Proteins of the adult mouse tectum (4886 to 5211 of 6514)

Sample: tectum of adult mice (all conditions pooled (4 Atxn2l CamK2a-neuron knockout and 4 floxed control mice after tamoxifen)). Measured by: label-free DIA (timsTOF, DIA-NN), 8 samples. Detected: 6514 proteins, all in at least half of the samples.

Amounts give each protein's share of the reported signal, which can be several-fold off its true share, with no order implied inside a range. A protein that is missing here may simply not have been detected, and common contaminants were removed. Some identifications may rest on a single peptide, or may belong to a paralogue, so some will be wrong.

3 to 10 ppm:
  ABCD2
  ACP2
  ACSL5
  ACVR1
  ADAL
  ADAT2
  AFAP1
  AKAP13
  ALG11
  AMIGO1
  AMIGO2
  ANAPC2
  ANO6
  APC2
  AQR
  ARID4B
  ARNT2
  ASIC4
  ATG101
  ATP11A
  ATP23
  ATP9B
  BACE1
  BBOX1
  BCAT2
  BCHE
  BIN2
  BMPR1A
  BRD8
  BRIX1
  BZW2
  C1QBP
  C2orf72
  C9orf78
  CA10
  CA8
  CALCRL
  CAMK2N1
  CAND2
  CANT1
  CASP3
  CAVIN3
  CBFB
  CBLL1
  Vacuolar ATPase assembly protein VMA22 (CCDC115) from Rhinopithecus bieti
  Coiled-coil domain-containing protein 134 isoform X2 (CCDC134) from Carlito syrichta
  CCDC32
  CDC123
  CDC27
  CDH18
  CELSR2
  CHCHD1
  CHD3
  CHRM1
  CLSTN2
  COG2
  CPTP
  CREBBP
  CTNNAL1
  CWC22
  DAPK1
  DCAF1
  DDA1
  DHX36
  DNMT1
  DPP8
  DPY19L1
  EFNB2
  EIF1AX
  EIF2B4
  EIF2B5
  EIF2D
  EIF5A2
  EML6
  ENTPD5
  ERF
  ERO1B
  ESYT2
  Protein NOXP20 (FAM114A1) from Pipra filicauda
  Soluble lamin-associated protein of 75 kDa isoform X2 (FAM169A) from Neomonachus schauinslandi
  FAXC
  FBXL2
  FBXO38
  FGF2
  FHIP2A
  FHL2
  FKBP10
  FKBP5
  FMO1
  FOXK1
  GAA
  GAB2
  GABRA4
  GALNT13
  GAS2L1
  GCC1
  GCHFR
  GFM2
  GFOD1
  GNE
  GNL2
  GOLGA4
  GOLGA7B
  GOLPH3L
  GPALPP1
  GPAT4
  GPR162
  GPX5
  GRIP2
  GRK3
  GSTA5
  GTF3C1
  HCN3
  HDAC3
  HECA
  HM13
  HMGCS2
  HSD11B1
  IFT52
  INSYN2A
  INTS7
  INTS9
  IWS1
  KBTBD7
  KCNJ11
  KCNJ3
  KCNJ6
  KCNQ3
  KCNQ5
  KDM1A
  KIF13A
  KIF21B
  KIFC2
  KIRREL1
  KLHL4
  KPTN
  KRT8
  LINGO2
  LMBRD2
  LMLN
  LPCAT4
  LPIN1
  LRRC4C
  LRRTM2
  LRRTM4
  LZTS3
  MAP3K2
  MAPK14
  MAPKAPK2
  MATN4
  MB
  MCC
  MED22
  MED7
  MEGF10
  MGRN1
  MIEF1
  MKRN1
  MKRN2
  MORF4L1
  MRI1
  MROH1
  MRPS14
  MRPS28
  MSH2
  MTA3
  MTMR3
  MTR
  MYO1E
  NACC2
  NBR1
  NCOA1
  NELFCD
  NELFE
  NETO1
  NEURL4
  NFKB2
  NHP2
  NIPSNAP3A
  NKAIN1
  NOS1AP
  NPTX2
  NPY
  NRBF2
  NSG1
  NSMF
  NTNG2
  NUP133
  NUP50
  OSBPL7
  PCBP4
  PCNX3
  PDCL
  PDZD11
  PEG3
  PELP1
  PHAX
  PHC2
  PHF10
  PHIP
  PID1
  PJA1
  PKP2
  PLXND1
  PNPLA2
  POFUT1
  POFUT2
  POGLUT1
  POLR1D
  POLR2C
  POLR2H
  POLR2K
  POLR3D
  POLR3F
  PPDPF
  PPP1R3F
  PREX2
  PRICKLE1
  PRKCQ
  PRKCZ
  PRNP
  PRPF38A
  PSME4
  PSMG3
  PTCD3
  PTDSS2
  PTPRT
  RABEP2
  RALGPS1
  RBM27
  RBM5
  RGS20
  RGS8
  RIC8B
  RIMS4
  RLBP1
  RNASE4
  RNF112
  RNF220
  RRM1
  RSF1
  RXRB
  RYR3
  SCGN
  SEC14L3
  SEL1L
  SEMA4C
  SERF2
  SGCE
  SGF29
  SIRT3
  SLAIN2
  SLC25A36
  SMG9
  SMOX
  SMPD4
  SNRNP27
  SNX13
  SNX33
  SOAT1
  SORBS3
  SP4
  SPATS2
  SPECC1L
  SPRED2
  SSBP2
  SSBP3
  SSR3
  STAC2
  STAMBP
  STK3
  STK38
  STRIP2
  SUN2
  SYNPO2
  SYTL2
  TAC3
  TBC1D1
  TBC1D19
  TBC1D9
  TBL3
  TCEAL1
  TCF20
  TCF7L2
  THRA
  TK2
  TKFC
  TLE3
  Transmembrane protein 132A (TMEM132A) from Pseudonaja textilis
  Transmembrane protein 132B (TMEM132B) from Canis lupus
  TMEM62
  TMEM68
  TRAPPC13
  TRIM24
  TRMT61A
  TTC26
  TTC38
  TUBG1
  TULP4
  TXNDC15
  UNC80
  UQCC1
  USF1
  USP12
  USP25
  USP33
  VANGL1
  VASP
  VEZT
  VKORC1L1
  WDFY2
  WDTC1
  WWP2
  XKR6
  XPNPEP3
  XPO6
  XPOT
  XRN1
  ZFAND2B
  ZFAND6
  ZFYVE26
  ZMYM3
  ZNF148
  ZNF24
  ZNF365
  ZNRF1